Title: SM 30:1;O2

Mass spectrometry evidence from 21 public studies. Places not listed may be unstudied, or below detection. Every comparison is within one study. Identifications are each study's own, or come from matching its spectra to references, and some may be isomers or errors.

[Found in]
blood plasma (Homo sapiens)  4 studies
MIA PaCa-2 cells (Homo sapiens)  2 studies
follicular fluid (Bos taurus)  1 study
skeletal muscle (Danio rerio)  1 study
K562 cells (Homo sapiens)  1 study
liver (Homo sapiens)  1 study
A549 cells (Homo sapiens)  1 study
A549 cells (Homo sapiens with Rickettsia parkeri)  1 study
blood serum (Homo sapiens)  1 study
PANC-1 cells (Homo sapiens)  1 study
blood (Homo sapiens)  1 study
white adipose tissue (Homo sapiens)  1 study
juvenile whole animal (Metacarcinus magister)  1 study
basal ganglia (Mus musculus)  1 study
cerebellum (Mus musculus)  1 study
cerebral cortex (Mus musculus)  1 study
hippocampus (Mus musculus)  1 study
hypothalamus (Mus musculus)  1 study
medulla (Mus musculus)  1 study
midbrain (Mus musculus)  1 study
pons (Mus musculus)  1 study
thalamus (Mus musculus)  1 study
lung (Mus musculus)  1 study
bone marrow-derived macrophages (Mus musculus)  1 study
blood serum (Rattus norvegicus)  1 study

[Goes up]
plasma of female mice with experimental autoimmune encephalomyelitis; lauric acid-rich diet vs normal chow, both with vehicle: 150× (n=9)
blood plasma of B16F10 melanoma-bearing C57BL/6 mice; low vs high oleic acid diet, both with vehicle: 16× (n=6)

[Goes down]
bone marrow-derived macrophages from mice; LPS plus IFNγ vs untreated: 1.8× (n=4)
spent culture medium of human Huh7 cells grown in delipidated medium; elaidate-d17 vs ethanol vehicle: 2.5× (n=3)